## V-type proton ATPase subunit B, brain isoform (ATP6V1B2), Homo sapiens (entries 1 to 241 of 1205)

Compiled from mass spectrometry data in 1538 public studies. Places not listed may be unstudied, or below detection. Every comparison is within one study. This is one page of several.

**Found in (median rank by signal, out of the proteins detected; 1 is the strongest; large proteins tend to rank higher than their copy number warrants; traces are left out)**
perirhinal cortex — no. 38 of 4900 (1 study)
entorhinal cortex — no. 44 of 4800 (1 study)
CA1 region of hippocampus — no. 49 of 5300 (1 study)
kidney tubules — no. 71 of 5000 (1 study)
hippocampal graft (Homo sapiens with Mus musculus) — no. 92 of 7600 (1 study)
pheochromocytoma cells — no. 79 of 3600 (1 study)
hippocampus — no. 87 of 4100 (4 studies, 40 to 170)
amygdala — no. 59 of 1700 (1 study)
premotor cortex — no. 89 of 3700 (1 study)
middle temporal gyrus — no. 93 of 3200 (1 study)
sensorimotor cortex — no. 110 of 3200 (1 study)
monocyte-derived macrophages — no. 110 of 3400 (11 studies, middle half 98 to 130)
retinal pigment epithelium — no. 160 of 7100 (1 study)
cerebellum — no. 120 of 3700 (5 studies, 86 to 270)
kidney tubulointerstitium — no. 170 of 6800 (1 study)
medulloblastoma tumor — no. 190 of 8300 (1 study)
brain — no. 130 of 3800 (7 studies, 85 to 270)
macrophages — no. 130 of 3600 (2 studies)
motor cortex — no. 120 of 3000 (1 study)
temporal cortex — no. 150 of 4800 (2 studies, 110 to 200)
Purkinje cells — no. 130 of 3400 (1 study)
tumor-associated macrophages — no. 160 of 4700 (2 studies, 87 to 220)
cerebral cortex — no. 160 of 4600 (6 studies, 80 to 240)
frontal cortex — no. 140 of 3500 (6 studies, 69 to 160)
substantia nigra — no. 130 of 3200 (4 studies, 110 to 240)
microglia — no. 210 of 7200 (1 study)
92-1 cells — no. 140 of 2900 (1 study)
dentate gyrus — no. 180 of 4900 (1 study)
circulating osteoprogenitor cells — no. 140 of 2900 (1 study)
temporal lobe — no. 160 of 3800 (1 study)
olfactory bulb — no. 150 of 3000 (2 studies, 96 to 200)
retina — no. 170 of 4100 (2 studies, 160 to 190)
dorsolateral prefrontal cortex — no. 150 of 2800 (1 study)
prefrontal cortex — no. 110 of 1600 (3 studies, 64 to 160)
organotypic epidermis — no. 240 of 6700 (1 study)
parietal cortex — no. 190 of 3700 (1 study)
WM239A cells — no. 260 of 7200 (1 study)
monocytes (Homo sapiens with Zika virus) — no. 170 of 2800 (1 study)
iPSC-derived macrophages — no. 230 of 4500 (4 studies, 23 to 400)
Merkel cell carcinoma xenograft tumor (Homo sapiens with Mus musculus) — no. 360 of 11000 (1 study)
monocyte-derived mature dendritic cells — no. 220 of 3900 (1 study)
pancreatic neuroendocrine neoplasm — no. 300 of 7000 (1 study)
white matter — no. 170 of 2000 (6 studies, 82 to 240)
occipital cortex — no. 230 of 3800 (1 study)
brainstem — no. 240 of 4000 (1 study)
monocyte-derived mature dendritic cells (Homo sapiens with Human alphaherpesvirus 1) — no. 240 of 3900 (1 study)
brain parenchyma — no. 91 of 570 (1 study)
stratum corneum — no. 230 of 3500 (1 study)
mature monocyte-derived dendritic cells — no. 240 of 3800 (1 study)
monocytes — no. 210 of 2900 (4 studies, 140 to 240)
glioblastoma tumor — no. 220 of 3100 (1 study)
iPSC-derived microglia — no. 280 of 4800 (4 studies, 65 to 350)
mature monocyte-derived dendritic cells (Homo sapiens with human herpesvirus 2) — no. 250 of 3800 (1 study)
monocyte-derived mature dendritic cells (Homo sapiens with Human alphaherpesvirus 2) — no. 250 of 3900 (1 study)
tubulointerstitium — no. 150 of 1300 (1 study)
iris — no. 220 of 2800 (1 study)
Tig120 fibroblasts — no. 240 of 3500 (1 study)
COR-L24 cells — no. 380 of 8500 (1 study)
mature monocyte-derived dendritic cells (Homo sapiens with human herpesvirus 1) — no. 260 of 3800 (1 study)
3D bone model — no. 250 of 3300 (1 study)
paraganglioma — no. 250 of 3500 (1 study)
iPSC-derived dopaminergic neurons — no. 400 of 8800 (1 study)
Flp-In T-REx 293 cells — no. 410 of 8300 (1 study)
HCA2 fibroblasts — no. 200 of 2000 (1 study)
kidney — no. 240 of 2700 (10 studies, middle half 170 to 310)
renal proximal tubular epithelial cells — no. 400 of 7500 (1 study)
germinal vesicle oocytes — no. 370 of 6000 (1 study)
medulla oblongata — no. 260 of 2900 (1 study)
induced neurons — no. 360 of 5900 (5 studies, 270 to 820)
medulloblastoma — no. 420 of 7700 (2 studies, 180 to 660)
QBI-293 cells — no. 400 of 7000 (1 study)
spinal cord — no. 140 of 820 (1 study)
valve interstitial cells — no. 430 of 7600 (1 study)
D283 Med cells — no. 490 of 9600 (1 study)
UPMD2 cells — no. 280 of 3200 (1 study)
cortical organoids — no. 350 of 4800 (5 studies, 210 to 740)
kidney tubular epithelial cells — no. 490 of 9200 (1 study)
hepatic stellate cells — no. 410 of 6400 (1 study)
pancreatic β-like cell spheroids — no. 250 of 2400 (1 study)
olfactory neuroepithelial cells — no. 280 of 2900 (1 study)
KCNR cells — no. 490 of 8700 (1 study)
kidney cortex — no. 290 of 3100 (3 studies, 200 to 410)
MAST109 cells — no. 490 of 8700 (1 study)
cortical neurons — no. 250 of 2200 (1 study)
renal proximal tubular epithelial cells (Homo sapiens with BK polyomavirus) — no. 470 of 7500 (1 study)
cerebellar cortex — no. 180 of 1100 (2 studies, 100 to 260)
aortic smooth muscle cells — no. 400 of 5300 (1 study)
skin organoid epidermis — no. 460 of 7100 (1 study)
SK-MEL-28 cells — no. 460 of 7000 (2 studies, 360 to 560)
iPSC-derived cortical neurons — no. 410 of 5500 (2 studies, 81 to 740)
SK-MEL-2 cells — no. 450 of 6600 (1 study)
AML blasts — no. 420 of 5800 (2 studies, 260 to 590)
PL-21 cells — no. 430 of 5700 (1 study)
HEK293A cells — no. 380 of 4400 (1 study)
Mast97 cells — no. 530 of 8700 (1 study)
pancreatic islets — no. 390 of 4700 (3 studies, 360 to 1100)
intermediate monocytes — no. 360 of 4100 (1 study)
OPM-2 cells — no. 510 of 8100 (1 study)
intervertebral disc (Homo sapiens with Mycobacterium tuberculosis) — no. 210 of 1400 (1 study)
SW1710 cells — no. 290 of 2500 (1 study)
subplate — no. 170 of 830 (1 study)
iPSC-derived neurons — no. 480 of 6800 (6 studies, 100 to 900)
pluripotent stem cell-derived neurons — no. 380 of 4100 (1 study)
KBM-7 cells — no. 520 of 7500 (1 study)
LS1034 cells — no. 530 of 7900 (1 study)
iPSC-derived neural cells — no. 540 of 8300 (1 study)
SKM-1 cells — no. 460 of 6000 (1 study)
endothelial cells — no. 400 of 4300 (1 study)
Ewing sarcoma cells — no. 520 of 7300 (1 study)
2-cell embryo — no. 470 of 6100 (1 study)
CD34+ hematopoietic stem/progenitor cells — no. 510 of 7000 (1 study)
peripheral blood leukocytes — no. 390 of 4100 (1 study)
UPMM3 cells — no. 350 of 3200 (1 study)
midbrain organoids — no. 410 of 4400 (2 studies, 240 to 580)
iPSC-derived midbrain dopaminergic neurons — no. 520 of 6800 (2 studies, 300 to 730)
neuroepithelial stem cells — no. 360 of 3200 (1 study)
THP-1 cells (Homo sapiens with Semliki Forest virus) — no. 450 of 4900 (1 study)
Mono-Mac-6 cells — no. 500 of 6000 (1 study)
myospheres — no. 320 of 2500 (1 study)
differentiated neurons — no. 370 of 3200 (1 study)
DKFZ-BT66 cells — no. 490 of 5700 (1 study)
VL-17A cells — no. 510 of 6100 (1 study)
cultured adipocytes — no. 500 of 6000 (1 study)
low-grade serous ovarian carcinoma cell lines — no. 480 of 5500 (1 study)
low-grade serous ovarian cancer cells — no. 380 of 3400 (1 study)
melanoma — no. 570 of 7300 (3 studies, 490 to 620)
U251 cells — no. 490 of 5400 (3 studies, 440 to 530)
blood neutrophils — no. 420 of 3800 (9 studies, middle half 350 to 620)
skeletal muscle myotubes — no. 400 of 3400 (2 studies, 260 to 530)
EOL-1 cells — no. 520 of 5900 (1 study)
pancreatic tumor — no. 620 of 8200 (2 studies, 600 to 650)
acute myeloid leukemia cells — no. 450 of 4300 (1 study)
intestinal organoid monolayers (Homo sapiens with microbial community) — no. 550 of 6300 (1 study)
EA.hy926 cells — no. 620 of 7900 (2 studies, 510 to 720)
SK-N-BE(2)-C cells — no. 480 of 4700 (1 study)
MNT-1 cells — no. 530 of 5800 (2 studies, 380 to 680)
gingival fibroblasts (Homo sapiens with Human alphaherpesvirus 1) — no. 500 of 5200 (1 study)
glioblastoma — no. 410 of 3400 (8 studies, middle half 380 to 470)
THP-1 macrophages — no. 490 of 4800 (9 studies, middle half 380 to 590)
HBLAK cells — no. 350 of 2400 (1 study)
intestinal epithelial cell monolayers — no. 520 of 5500 (1 study)
cerebellar white matter — no. 210 of 890 (1 study)
melanoma tumor — no. 370 of 2700 (1 study)
WM-266-4 cells — no. 350 of 2500 (1 study)
osteoblasts — no. 600 of 7100 (1 study)
epithelium overlying fibroblastic foci — no. 360 of 2500 (1 study)
brain capillary — no. 140 of 390 (1 study)
leukemic stem/progenitor cells — no. 640 of 7800 (1 study)
lens — no. 220 of 880 (2 studies, 170 to 260)
LPS141 cells — no. 600 of 6600 (1 study)
MD55A3 cells — no. 640 of 7700 (1 study)
iPSC-derived retinal pigment epithelium — no. 640 of 7600 (1 study)
naive pluripotent stem cells — no. 480 of 4300 (1 study)
brainstem organoids — no. 400 of 3000 (1 study)
lung adenocarcinoma cells — no. 560 of 5600 (3 studies, 550 to 670)
iPSC-derived astrocytes (Homo sapiens with JC polyomavirus) — no. 650 of 7600 (1 study)
hTERT RPE-1 cells — no. 630 of 7100 (3 studies, 590 to 640)
striatum — no. 220 of 840 (1 study)
LM3 cells — no. 550 of 5300 (1 study)
LX-2 cells — no. 640 of 7300 (2 studies, 400 to 890)
OCI-AML5 cells — no. 580 of 5900 (1 study)
synovial fibroblasts — no. 590 of 6000 (1 study)
CHME3 cells — no. 470 of 3800 (1 study)
BE(2)-C cells — no. 560 of 5400 (2 studies, 450 to 680)
lentoid bodies — no. 710 of 8700 (1 study)
SIG-M5 cells — no. 580 of 5800 (1 study)
brain microvascular endothelial cells — no. 530 of 4900 (5 studies, 440 to 970)
spleen — no. 440 of 3200 (1 study)
TT cells — no. 690 of 8100 (1 study)
lung tumor — no. 530 of 4700 (5 studies, 450 to 580)
MM6 cells — no. 600 of 5900 (1 study)
bone marrow stromal stem cells — no. 470 of 3700 (1 study)
limbal epithelial stem cells — no. 500 of 4100 (1 study)
UPMM2 cells — no. 430 of 3000 (1 study)
neutrophils — no. 430 of 3100 (4 studies, 300 to 540)
H4 cells — no. 560 of 5100 (1 study)
HFFF2 cells (Homo sapiens with Human betaherpesvirus 5) — no. 650 of 6800 (1 study)
SCC13 cells — no. 520 of 4400 (1 study)
NCH82 cells — no. 400 of 2600 (1 study)
iPSC-derived endothelial cells — no. 650 of 6700 (1 study)
iPSC-derived myoblasts — no. 620 of 5700 (1 study)
astrocytes — no. 520 of 4000 (3 studies, 480 to 600)
cervical squamous cell carcinoma cells — no. 650 of 6300 (1 study)
low-density neutrophils — no. 470 of 3200 (1 study)
CD4+ CAR-T cells — no. 590 of 5100 (1 study)
lung microvascular endothelial cells — no. 560 of 4600 (1 study)
cerebral thrombus — no. 190 of 530 (1 study)
gingival crevicular fluid (Homo sapiens with microbial community) — no. 410 of 2500 (1 study)
IMR-90 cells — no. 720 of 7500 (1 study)
glioma stem cells — no. 700 of 7000 (3 studies, 700 to 910)
THP-1 cells (Homo sapiens with Mycobacterium marinum) — no. 470 of 3100 (1 study)
peripheral blood AML blasts — no. 630 of 5500 (1 study)
cholangiocytes — no. 740 of 7500 (1 study)
high-grade glioma — no. 500 of 3500 (2 studies, 350 to 660)
MRC-5 cells (Homo sapiens with Simian adenovirus Y25 with Severe acute respiratory syndrome coronavirus 2) — no. 660 of 5900 (1 study)
tumor — no. 680 of 6200 (1 study)
craniopharyngioma — no. 520 of 3600 (1 study)
Flp-In 293 cells — no. 760 of 7700 (1 study)
UMRC-2 cells — no. 420 of 2400 (1 study)
epidermis of skin equivalent — no. 520 of 3700 (1 study)
trophoblast stem cells — no. 630 of 5200 (2 studies, 240 to 1000)
choroid plexus organoids — no. 690 of 6300 (1 study)
AML cells — no. 680 of 6000 (3 studies, 620 to 780)
KMS-34 cells — no. 600 of 4700 (1 study)
bone marrow leukemic blasts — no. 410 of 2200 (1 study)
adrenal medulla — no. 440 of 2400 (1 study)
DKFZ-BT40 cells — no. 670 of 5600 (1 study)
peripheral blood leukemia cells — no. 670 of 5600 (3 studies, 620 to 760)
SW480 and SW620 cells — no. 540 of 3700 (1 study)
A549-ACE2 cells (Homo sapiens with Severe acute respiratory syndrome-related coronavirus) — no. 680 of 5700 (1 study)
JHOC-5 cells — no. 740 of 6900 (2 studies, 540 to 950)
ML-2 cells — no. 680 of 5800 (1 study)
pericytes — no. 730 of 6500 (1 study)
oocytes — no. 400 of 1900 (1 study)
bronchoalveolar lavage fluid — no. 520 of 3200 (2 studies, 180 to 850)
A673 cells — no. 700 of 5900 (2 studies, 660 to 740)
ME-1 cells — no. 690 of 5800 (1 study)
MV4-11 cells — no. 730 of 6300 (6 studies, 650 to 1100)
LP-1 cells — no. 830 of 8100 (1 study)
OV231 cells — no. 780 of 7200 (1 study)
OMM2.5 cells — no. 530 of 3400 (1 study)
kidney endothelial cells — no. 850 of 8500 (1 study)
CaOV3 cells — no. 660 of 5000 (1 study)
HFF-1 cells (Homo sapiens with Human betaherpesvirus 5) — no. 660 of 5100 (1 study)
THP-1 cells — no. 620 of 4400 (17 studies, middle half 440 to 790)
mesenchymal stem cells — no. 650 of 4800 (4 studies, 550 to 1000)
SK-N-BE(2) cells — no. 760 of 6600 (2 studies, 530 to 1000)
iPSC-derived astrocytes — no. 780 of 6800 (4 studies, 410 to 1800)
urothelial tumor cells — no. 580 of 3700 (1 study)
HT-1080 cells — no. 670 of 5000 (5 studies, 550 to 960)
bronchial epithelial cells (Homo sapiens with Severe acute respiratory syndrome-related coronavirus) — no. 700 of 5400 (1 study)
MM.1S cells — no. 720 of 5600 (8 studies, middle half 580 to 840)
OV81.2 cells — no. 810 of 7200 (1 study)
451Lu cells — no. 600 of 4000 (1 study)
ovarian carcinoma — no. 640 of 4400 (1 study)
NALM-6 cells — no. 870 of 8100 (1 study)
cardiac endothelial cells — no. 890 of 8400 (1 study)
brown adipocytes — no. 540 of 3100 (1 study)
PeTa cells — no. 590 of 3700 (1 study)
skin dermal-epidermal junction — no. 300 of 920 (1 study)
Burkitt lymphoma tumor — no. 680 of 4900 (1 study)